**Leukocyte surface antigen CD47 (CD47) in Equus caballus**

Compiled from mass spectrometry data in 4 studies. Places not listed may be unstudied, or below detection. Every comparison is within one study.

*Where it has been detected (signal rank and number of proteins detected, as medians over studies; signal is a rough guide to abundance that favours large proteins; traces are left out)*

• deep digital flexor tendon	rank 940 of 3900 (1 study)
• superficial digital flexor tendon	rank 1000 of 4600 (1 study)
• common digital extensor tendon	rank 1000 of 3800 (1 study)
• myofibroblasts	rank 1800 of 3200 (1 study)
• articular cartilage	rank 1800 of 3000 (1 study)
• left ventricle	rank 2400 of 4500 (1 study)
• right atrium	rank 2700 of 4800 (1 study)
• right ventricle	rank 2900 of 4600 (1 study)
• left atrium	rank 2900 of 4500 (1 study)